## Staphylococcus aureus Peptidyl-tRNA hydrolase (pth)

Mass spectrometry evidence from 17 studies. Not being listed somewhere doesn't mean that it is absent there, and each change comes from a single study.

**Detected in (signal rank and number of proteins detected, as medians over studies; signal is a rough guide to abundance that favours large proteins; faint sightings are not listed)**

cultured cells  rank 680 of 1500 (16 studies, middle half 630 to 830)

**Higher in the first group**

Staphylococcus aureus USA300 LAC wild-type cells grown in TSB | 500 µM 2,2-dipyridyl (6 h) vs untreated | 2-fold (n=3)
Staphylococcus aureus USA300 Lac (JE2) cells | 6 µM L15 (5 h) vs DMSO | 2.2-fold (n=4)
Staphylococcus aureus USA300 JE2 cultures in BHI broth | cefazolin (16 µg/mL) vs untreated | 1.6-fold (n=3)

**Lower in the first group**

Staphylococcus aureus USA300 JE2 strains grown in Mueller-Hinton broth | monensin-resistant mutant 1 vs susceptible parent strain | 1.4-fold (n=2)
Staphylococcus aureus USA300 JE2 strains grown in Mueller-Hinton broth | monensin-resistant mutant 4 vs susceptible parent strain | 1.4-fold (n=2)
cells of Staphylococcus aureus USA300 LAC grown in TSB | 16 h vs 3 h of growth | 1.7-fold (n=4)